**TCTP, Translationally-controlled tumor like protein, Salmo salar**

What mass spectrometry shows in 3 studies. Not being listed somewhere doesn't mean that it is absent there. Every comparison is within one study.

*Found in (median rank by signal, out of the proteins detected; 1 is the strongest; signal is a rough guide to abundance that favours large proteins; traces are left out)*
• pituitary gland | rank 460 of 9400 (1 study)
• foodcrust | rank 100 of 190 (1 study)
• medulla oblongata | rank 870 of 9100 (1 study)
• telencephalon | rank 1100 of 9700 (1 study)
• optic tectum | rank 1300 of 9400 (1 study)
• cerebellum | rank 1500 of 9300 (1 study)
• skin mucus | rank 500 of 860 (1 study)